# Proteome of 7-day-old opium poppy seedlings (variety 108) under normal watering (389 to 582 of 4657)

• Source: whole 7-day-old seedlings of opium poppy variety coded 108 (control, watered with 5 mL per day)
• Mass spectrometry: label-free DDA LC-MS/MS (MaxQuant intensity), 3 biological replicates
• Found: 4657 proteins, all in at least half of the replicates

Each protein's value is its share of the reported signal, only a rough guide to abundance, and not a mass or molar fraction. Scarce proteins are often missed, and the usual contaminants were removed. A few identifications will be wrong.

STI1 domain-containing protein (C5167_048834) [A0A4Y7KJ30]: 0.04%; Large ribosomal subunit protein eL22 (C5167_020171) [A0A4Y7IVL0]: 0.04%; Uncharacterized protein (C5167_044499) [A0A4Y7L8X0]: 0.04%; Large ribosomal subunit protein bL27c (C5167_006645) [A0A4Y7JHD4]: 0.04%; Superoxide dismutase (C5167_002197) [A0A4Y7KZ01]: 0.039%; PspA/IM30 family protein (C5167_003614) [A0A4Y7L1I9]: 0.039%; ADP/ATP translocase (C5167_001616) [A0A4Y7KXD9]: 0.039%; Biotin carboxylase (C5167_011511) [A0A4Y7K7A2]: 0.039%; Nucleoside diphosphate kinase (C5167_015422) [A0A4Y7J9U8]: 0.039%; Aquaporin (C5167_010439) [A0A4Y7K479]: 0.039%; Ferredoxin--nitrite reductase, chloroplastic (C5167_016859) [A0A4Y7IHR0]: 0.039%; Ribosomal_L16 domain-containing protein (C5167_008615) [A0A4Y7JZ00]: 0.039%; Sulfate adenylyltransferase (C5167_010330) [A0A4Y7K3V3]: 0.038%; [Acyl-carrier-protein] S-malonyltransferase (C5167_002322) [A0A4Y7KZ14]: 0.038%; Ribosomal_S3_C domain-containing protein (C5167_020999) [A0A4Y7IXQ2]: 0.038%; 40S ribosomal protein S8 (C5167_039070) [A0A4Y7IEL6]: 0.038%; Ribosomal protein L7Ae/L30e/S12e/Gadd45 domain-containing protein (C5167_025247) [A0A4Y7JU98]: 0.037%; Fructose-bisphosphate aldolase (C5167_003211) [A0A4Y7L3L8]: 0.037%; Non-specific lipid-transfer protein (C5167_024775) [A0A4Y7JSL9]: 0.037%.
Peroxidase (C5167_039210) [A0A4Y7IET0]: 0.037%; Proteasome subunit alpha type (C5167_050543) [A0A4Y7KQC7]: 0.037%; CBS domain-containing protein (C5167_015022) [A0A4Y7J6T3]: 0.037%; PfkB domain-containing protein (C5167_005515) [A0A4Y7JAR6]: 0.037%; L-ascorbate oxidase (C5167_009378) [A0A4Y7JYM7]: 0.036%; Clathrin heavy chain (C5167_002277) [A0A4Y7KXK7]: 0.036%; AIG1-type G domain-containing protein (C5167_003426) [A0A4Y7L0Z6]: 0.036%; Galactose mutarotase N-terminal barrel domain-containing protein (C5167_000866) [A0A4Y7KX40]: 0.036%; PsbP domain-containing protein (C5167_047723) [A0A4Y7LK00]: 0.036%; Citrulline--aspartate ligase (C5167_004975) [A0A4Y7JA14]: 0.036%; Assimilatory sulfite reductase (ferredoxin) (C5167_045822) [A0A4Y7LCT9]: 0.036%; Pentose-5-phosphate 3-epimerase (C5167_043560) [A0A4Y7L715]: 0.036%; RRM domain-containing protein (C5167_034508) [A0A4Y7KGZ0]: 0.036%; Small ribosomal subunit protein uS9c (C5167_010761) [A0A4Y7K3Y5]: 0.035%; Cytochrome b (C5167_006516) [A0A4Y7JGN8]: 0.035%; Ras-related protein Rab7 (C5167_013954) [A0A4Y7J2R3]: 0.035%; Succinate--CoA ligase (C5167_042783) [A0A4Y7L3S7]: 0.035%; Uncharacterized protein (C5167_046739) [A0A4Y7LGW9]: 0.035%; Clp_N domain-containing protein (C5167_005046) [A0A4Y7JD67]: 0.035%.
30S ribosomal protein S17, chloroplastic (C5167_051050) [A0A4Y7KRW7]: 0.035%; 60S ribosomal protein L37a (C5167_041047) [A0A4Y7IGR9]: 0.035%; Polyadenylate-binding protein (C5167_016898) [A0A4Y7ILY3]: 0.035%; LRRNT_2 domain-containing protein (C5167_025932) [A0A4Y7JWT9]: 0.035%; dihydrolipoyl dehydrogenase (C5167_015096) [A0A4Y7J8I0]: 0.035%; Photosystem I reaction center subunit psaK, chloroplastic (C5167_011519) [A0A4Y7K7C3]: 0.035%; PDZ domain-containing protein (C5167_023375) [A0A4Y7JPL2]: 0.035%; Ribosomal protein L15 (C5167_007096) [A0A4Y7JJH1]: 0.035%; Large ribosomal subunit protein eL22 (C5167_018258) [A0A4Y7IQ59]: 0.034%; PAP_fibrillin domain-containing protein (C5167_049575) [A0A4Y7KL68]: 0.034%; Thiamine thiazole synthase, chloroplastic (THI1) [A0A4Y7JWY2]: 0.034%; Superoxide dismutase (C5167_014332) [A0A4Y7J6A2]: 0.034%; Monocopper oxidase-like protein SKU5 (C5167_012306) [A0A4Y7IZ38]: 0.034%; Calnexin homolog (C5167_006850) [A0A4Y7JHN3]: 0.034%; Lil3 protein (C5167_049996) [A0A4Y7KMD9]: 0.034%; Transaldolase (C5167_012308) [A0A4Y7J1C4]: 0.034%; Ribosomal protein L19 (C5167_012015) [A0A4Y7J076]: 0.034%; Pyruvate kinase (C5167_034717) [A0A4Y7KFB4]: 0.034%; Proteasome subunit alpha type (C5167_001523) [A0A4Y7KX70]: 0.034%.
Glyoxalase I (C5167_018672) [A0A4Y7IQ54]: 0.033%; Protein kinase domain-containing protein (C5167_005336) [A0A4Y7JE29]: 0.033%; Threonine synthase (C5167_021183) [A0A4Y7IZ21]: 0.033%; Uncharacterized protein (C5167_011454) [A0A4Y7K312]: 0.033%; Peptidylprolyl isomerase (C5167_040578) [A0A4Y7IFE7]: 0.033%; Epimerase domain-containing protein (C5167_001471) [A0A4Y7KY09]: 0.033%; NAD(P)H dehydrogenase (quinone) (C5167_009211) [A0A4Y7JWR4]: 0.032%; PfkB domain-containing protein (C5167_040543) [A0A4Y7IIS1]: 0.032%; aconitate hydratase (C5167_009339) [A0A4Y7K110]: 0.032%; Acetohydroxy-acid reductoisomerase (C5167_032097) [A0A4Y7K9L4]: 0.032%; Reticulon-like protein (C5167_047827) [A0A4Y7LLU7]: 0.032%; Protein disulfide-isomerase (C5167_000458) [A0A4Y7KWP5]: 0.032%; Uroporphyrinogen decarboxylase (C5167_002405) [A0A4Y7KZL2]: 0.032%; Adenosine kinase (C5167_001513) [A0A4Y7KX28]: 0.032%; glutathione transferase (C5167_042531) [A0A4Y7L709]: 0.032%; Malate dehydrogenase (C5167_020617) [A0A4Y7IXH2]: 0.032%; Aspartate-semialdehyde dehydrogenase (C5167_008105) [A0A4Y7JXH7]: 0.031%; Bet_v_1 domain-containing protein (C5167_005302) [A0A4Y7JBW9]: 0.031%; Ribosomal protein L32e (C5167_023195) [A0A4Y7JN37]: 0.031%.
Alpha-MPP (C5167_019924) [A0A4Y7IVG8]: 0.031%; Beta-glucosidase (C5167_046282) [A0A4Y7LH62]: 0.031%; Large ribosomal subunit protein uL11c (C5167_032694) [A0A4Y7KPE5]: 0.031%; Translation elongation factor P/YeiP central domain-containing protein (C5167_014778) [A0A4Y7J894]: 0.031%; Pyruvate kinase (C5167_033763) [A0A4Y7KF88]: 0.031%; ATP citrate synthase (C5167_017088) [A0A4Y7IMI0]: 0.031%; PsbP domain-containing protein (C5167_046014) [A0A4Y7LFC4]: 0.031%; Lipase_GDSL domain-containing protein (C5167_003874) [A0A4Y7KWJ4]: 0.03%; Peptidase A1 domain-containing protein (C5167_024654) [A0A4Y7JS70]: 0.03%; Aspartate--tRNA ligase (C5167_005960) [A0A4Y7JC20]: 0.03%; CSC1/OSCA1-like 7TM region domain-containing protein (C5167_011257) [A0A4Y7K6D6]: 0.03%; ACT domain-containing protein (C5167_046834) [A0A4Y7LHQ2]: 0.03%; Proteasome subunit alpha type (C5167_014120) [A0A4Y7J5D4]: 0.03%; Proline-rich family protein (C5167_045605) [A0A4Y7LE52]: 0.03%; Peptidyl-prolyl cis-trans isomerase (C5167_002488) [A0A4Y7L216]: 0.03%; N-acetyl-glutamate semialdehyde dehydrogenase (C5167_020454) [A0A4Y7IW70]: 0.03%; H15 domain-containing protein (C5167_005574) [A0A4Y7JF36]: 0.03%; PABS domain-containing protein (C5167_023466) [A0A4Y7JKV0]: 0.029%; Pyrophosphate--fructose 6-phosphate 1-phosphotransferase subunit alpha (PFP-ALPHA) [A0A4Y7JS39]: 0.029%.
Peptidylprolyl isomerase (C5167_040166) [A0A4Y7IIC9]: 0.029%; Cupin type-1 domain-containing protein (C5167_031656) [A0A4Y7K6C9]: 0.029%; Eukaryotic translation initiation factor 3 subunit F (C5167_002482) [A0A4Y7KZV1]: 0.029%; Protein TIC110, chloroplastic (C5167_045295) [A0A4Y7LE73]: 0.029%; NTF2 domain-containing protein (C5167_021735) [A0A4Y7JIV3]: 0.029%; Uncharacterized protein (C5167_040210) [A0A4Y7IGS1]: 0.029%; DUF3700 domain-containing protein (C5167_017370) [A0A4Y7IJ90]: 0.029%; Protein groES (C5167_045592) [A0A4Y7LC50]: 0.028%; CobW C-terminal domain-containing protein (C5167_033684) [A0A4Y7KA76]: 0.028%; 30S ribosomal protein S6 alpha, chloroplastic (C5167_047507) [A0A4Y7LJ44]: 0.028%; Water stress and hypersensitive response domain-containing protein (C5167_046603) [A0A4Y7LFV3]: 0.028%; Malate synthase (C5167_006548) [A0A4Y7JFE4]: 0.028%; Formyltetrahydrofolate synthetase (C5167_003867) [A0A4Y7L4N0]: 0.028%; Glutathione peroxidase (C5167_004406) [A0A4Y7J7H9]: 0.028%; Bulb-type lectin domain-containing protein (C5167_037057) [A0A4Y7I8Z8]: 0.028%; Uncharacterized protein (C5167_040961) [A0A4Y7IJW5]: 0.028%; Cupin type-1 domain-containing protein (C5167_036464) [A0A4Y7I456]: 0.027%; Ribosomal_S10 domain-containing protein (C5167_037726) [A0A4Y7IBJ4]: 0.027%; Proteasome subunit beta (C5167_014491) [A0A4Y7J3D1]: 0.027%.
Peroxidase (C5167_002394) [A0A4Y7KY14]: 0.027%; Small ribosomal subunit protein uS2c (C5167_023248) [A0A4Y7JNX2]: 0.027%; Proteasome subunit alpha type (C5167_013425) [A0A4Y7J0C2]: 0.027%; Peptidylprolyl isomerase (C5167_041152) [A0A4Y7IKB9]: 0.027%; Uncharacterized protein (C5167_001217) [A0A4Y7KW11]: 0.027%; 40S ribosomal protein S15 (C5167_013601) [A0A4Y7J0U1]: 0.027%; SAM_MPBQ_MSBQ_MT domain-containing protein (C5167_017389) [A0A4Y7IML8]: 0.027%; Inorganic diphosphatase (C5167_017607) [A0A4Y7INW6]: 0.027%; Peptidylprolyl isomerase (C5167_039110) [A0A4Y7IFG4]: 0.027%; GTP-binding protein SAR1A (C5167_017074) [A0A4Y7ILQ2]: 0.027%; Elongation factor 1-alpha (C5167_003238) [A0A4Y7L2E4]: 0.026%; PCI domain-containing protein (C5167_034941) [A0A4Y7KIC7]: 0.026%; Tubulin domain-containing protein (C5167_047055) [A0A4Y7LH22]: 0.026%; Cytochrome b-c1 complex subunit Rieske, mitochondrial (C5167_006895) [A0A4Y7JHQ2]: 0.026%; Secoisolariciresinol dehydrogenase (C5167_043491) [A0A4Y7L5U9]: 0.026%; BAHD acyltransferase (C5167_004598) [A0A4Y7JBX5]: 0.026%; Lipoxygenase (C5167_022380) [A0A4Y7JKU1]: 0.026%; Maintenance of Photosystem II under High light 2 C-terminal domain-containing protein (C5167_019526) [A0A4Y7IUD9]: 0.026%; L-ascorbate oxidase (C5167_038007) [A0A4Y7I7Y8]: 0.026%.
Tubulin domain-containing protein (C5167_010356) [A0A4Y7K1D6]: 0.026%; Hydroxyphenylpyruvate reductase (C5167_018757) [A0A4Y7IQB6]: 0.026%; Proteasome subunit beta (C5167_017338) [A0A4Y7IJ65]: 0.026%; Delta(24)-sterol reductase (C5167_005230) [A0A4Y7J9W9]: 0.026%; Glutathione reductase (C5167_048953) [A0A4Y7KJE7]: 0.026%; Uncharacterized protein (C5167_012866) [A0A4Y7IYR2]: 0.025%; UDP-glucose 6-dehydrogenase (C5167_005829) [A0A4Y7JF34]: 0.025%; Pyrophosphate--fructose 6-phosphate 1-phosphotransferase subunit beta (PFP-BETA) [A0A4Y7IFJ6]: 0.025%; Bet v I/Major latex protein domain-containing protein (C5167_040970) [A0A4Y7IKP9]: 0.025%; Aldo_ket_red domain-containing protein (C5167_010264) [A0A4Y7JZR7]: 0.025%; SRP54 domain-containing protein (C5167_046860) [A0A4Y7LEZ3]: 0.025%; CCT-theta (C5167_002011) [A0A4Y7L0A7]: 0.025%; FAD-binding FR-type domain-containing protein (C5167_023112) [A0A4Y7JKT8]: 0.025%; 3-hydroxyacyl-CoA dehydrogenase (C5167_043302) [A0A4Y7L5C1]: 0.025%; Methyltransferase (C5167_016957) [A0A4Y7IM55]: 0.025%; DNA helicase (C5167_008863) [A0A4Y7JYP2]: 0.025%; Actin (C5167_011225) [A0A4Y7K2D8]: 0.025%; Tubulin alpha chain (C5167_017570) [A0A4Y7IM01]: 0.025%; PCI domain-containing protein (C5167_037930) [A0A4Y7IC32]: 0.025%.
Thioredoxin domain-containing protein (C5167_009148) [A0A4Y7K095]: 0.025%; Methenyltetrahydrofolate cyclohydrolase (C5167_043369) [A0A4Y7L767]: 0.025%; 40S ribosomal protein S12 (C5167_023669) [A0A4Y7JQG5]: 0.025%; Ribosomal_S10 domain-containing protein (C5167_039018) [A0A4Y7IF89]: 0.025%; CYTB_NTER domain-containing protein (C5167_048187) [A0A4Y7KIL4]: 0.025%; Pyruvate dehydrogenase E1 component subunit alpha (C5167_006375) [A0A4Y7JE31]: 0.024%; Alpha-1,4 glucan phosphorylase (C5167_003637) [A0A4Y7L420]: 0.024%; Large ribosomal subunit protein bL17c (C5167_002200) [A0A4Y7KXE9]: 0.024%; Cytochrome c oxidase subunit (C5167_017759) [A0A4Y7INE2]: 0.024%; Alba domain-containing protein (C5167_008561) [A0A4Y7JYU1]: 0.024%; CCT-alpha (C5167_022552) [A0A4Y7JI59]: 0.024%; Malic enzyme (C5167_041102) [A0A4Y7IJ79]: 0.024%; RNA helicase (C5167_044120) [A0A4Y7LB89]: 0.024%; Delta-aminolevulinic acid dehydratase (C5167_045348) [A0A4Y7LAM3]: 0.024%; S-(hydroxymethyl)glutathione dehydrogenase (C5167_036485) [A0A4Y7I7X7]: 0.024%; Armadillo-like repeats domain-containing protein (C5167_050620) [A0A4Y7KQK8]: 0.024%; EF-hand domain-containing protein (C5167_048768) [A0A4Y7KN21]: 0.024%; Nucleosome assembly protein (C5167_018151) [A0A4Y7INM3]: 0.024%; Peptidase A1 domain-containing protein (C5167_006430) [A0A4Y7JHA1]: 0.024%.
Glucose-6-phosphate isomerase (C5167_038215) [A0A4Y7IBZ6]: 0.024%; Proteasome subunit alpha type (C5167_003390) [A0A4Y7LDI4]: 0.024%; T-complex protein 1 subunit zeta (C5167_005594) [A0A4Y7JBW1]: 0.024%; Large ribosomal subunit protein uL29c (C5167_017562) [A0A4Y7ILZ0]: 0.023%; AAA domain-containing protein (C5167_020967) [A0A4Y7IXR4]: 0.023%; Peptidylprolyl isomerase (C5167_009087) [A0A4Y7JWD4]: 0.023%; Obg-like ATPase 1 (C5167_036544) [A0A4Y7I4C0]: 0.023%; Remorin C-terminal domain-containing protein (C5167_004824) [A0A4Y7JAI2]: 0.023%; T-complex protein 1 subunit delta (C5167_008681) [A0A4Y7JWP1]: 0.023%; EF1_GNE domain-containing protein (C5167_045988) [A0A4Y7LEY6]: 0.023%; Methyltransferase (C5167_024140) [A0A4Y7JQQ6]: 0.023%; CBS domain-containing protein (C5167_013796) [A0A4Y7J5N7]: 0.023%; CS domain-containing protein (C5167_020391) [A0A4Y7IX33]: 0.023%; 40S ribosomal protein S23 (C5167_033528) [A0A4Y7KE13]: 0.023%; Uncharacterized protein (C5167_023636) [A0A4Y7JLA3]: 0.023%; Phytocyanin domain-containing protein (C5167_014288) [A0A4Y7J669]: 0.023%; Phosphoglucomutase (alpha-D-glucose-1,6-bisphosphate-dependent) (C5167_048575) [A0A4Y7KIC3]: 0.023%; Fibronectin type III-like domain-containing protein (C5167_017721) [A0A4Y7IP74]: 0.023%; Eukaryotic translation initiation factor 3 subunit B (C5167_049631) [A0A4Y7KPV9]: 0.023%.
Cysteine synthase (C5167_004603) [A0A4Y7J831]: 0.023%; Glutamate decarboxylase (C5167_012927) [A0A4Y7J361]: 0.023%; Glutathione transferase (C5167_033978) [A0A4Y7KBS8]: 0.023%; Acyl carrier protein (C5167_006722) [A0A4Y7JHJ5]: 0.023%.